## SLC25A12, Solute carrier family 25 member 12 in Canis lupus [E2RBI2]

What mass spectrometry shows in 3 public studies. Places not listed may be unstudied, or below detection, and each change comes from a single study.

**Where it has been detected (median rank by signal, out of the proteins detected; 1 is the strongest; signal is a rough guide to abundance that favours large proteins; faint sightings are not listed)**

- mammary tumor	#590 of 2000 (1 study)
- endothelial colony-forming cells	#1700 of 7200 (1 study)

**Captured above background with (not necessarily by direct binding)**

- claudin 1 pull-down vs GFP alone [anti-GFP pull-downs from MDCK-C7 cells expressing tagged human claudins or GFP]: 6.2× (n=4)
- claudin 10b pull-down vs GFP alone [anti-GFP pull-downs from MDCK-C7 cells expressing tagged human claudins or GFP]: 4.7× (n=4)
- claudin 14 pull-down vs GFP alone [anti-GFP pull-downs from MDCK-C7 cells expressing tagged human claudins or GFP]: 5.1× (n=4)
- claudin 15 pull-down vs GFP alone [anti-GFP pull-downs from MDCK-C7 cells expressing tagged human claudins or GFP]: 7.3× (n=4); this study has 6 more such comparisons